# Drosophila melanogaster dre4 FACT complex subunit spt16

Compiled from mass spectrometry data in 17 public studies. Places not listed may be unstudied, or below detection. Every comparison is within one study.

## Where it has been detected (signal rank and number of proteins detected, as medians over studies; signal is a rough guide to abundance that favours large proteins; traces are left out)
- S2R+ cells [rank 240 of 4200 (1 study)]
- preblastoderm embryo extract [rank 250 of 2500 (1 study)]
- testis [rank 1400 of 5700 (1 study)]
- embryo [rank 870 of 1600 (1 study)]
- prepupa [rank 2000 of 6900 (1 study)]
- larva [rank 2400 of 5100 (2 studies, 2100 to 2600)]
- head [rank 2900 of 5800 (2 studies, 2400 to 3400)]
- whole body [rank 2800 of 4900 (2 studies, 1500 to 4200)]

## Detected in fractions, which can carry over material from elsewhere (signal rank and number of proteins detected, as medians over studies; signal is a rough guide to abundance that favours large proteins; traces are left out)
- embryo, nucleus [rank 120 of 3600 (1 study)]
- L2-4 cells, final pellet [rank 250 of 3300 (1 study)]
- Kc167 cells, nucleus [rank 280 of 3600 (1 study)]
- S2 cells, lipid droplets [rank 360 of 4100 (1 study)]
- L2-4 cells, chromatin [rank 920 of 3400 (1 study)]

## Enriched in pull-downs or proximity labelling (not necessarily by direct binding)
- cytosolic V5-TurboID vs lacZ without TurboID [NeutrAvidin pull-downs of biotinylated proteins from fat body of non-ablated Drosophila melanogaster larvae, sampled at the 0 h time point]: 13-fold (n=3)
- UV crosslinked vs non-crosslinked [oligo-dT polyA+ RNA pull-downs from Drosophila S2 cells]: quantified only in UV (n=3)
- formaldehyde crosslinked vs non-crosslinked [oligo-dT polyA+ RNA pull-downs from Drosophila S2 cells]: 7.7-fold (n=3)
- Flag-Blanks pull-down vs untagged parental cells [anti-FLAG pull-downs from Drosophila melanogaster S2 cells]: quantified only in Flag-Blanks (n=3)
- detour:GFP pull-down vs GFP alone [anti-GFP pull-downs from Drosophila S2 cells vs anti-GFP pull-downs from Drosophila S2 cells expressing GFP]: quantified only in detour:GFP (n=3)